Title: CDC12 (Septin) in Candida albicans

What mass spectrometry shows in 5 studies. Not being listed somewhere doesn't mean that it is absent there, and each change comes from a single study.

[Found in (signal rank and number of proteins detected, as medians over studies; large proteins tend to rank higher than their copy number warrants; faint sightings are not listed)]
- cultured cells	rank 830 of 3600 (3 studies, 370 to 860)
- bone marrow-derived macrophages (Mus musculus with Candida albicans)	rank 1700 of 9300 (1 study)

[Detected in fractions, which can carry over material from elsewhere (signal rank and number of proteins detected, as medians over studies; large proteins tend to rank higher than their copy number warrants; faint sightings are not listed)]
- cultured cells, mitochondria	rank 440 of 2000 (1 study)

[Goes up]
- Candida albicans SC5314 cells | Lee medium vs YNB minimal medium | 3.1× (n=4)
- Candida albicans SC5314 cells | Spider medium vs YNB minimal medium | 2.7× (n=4)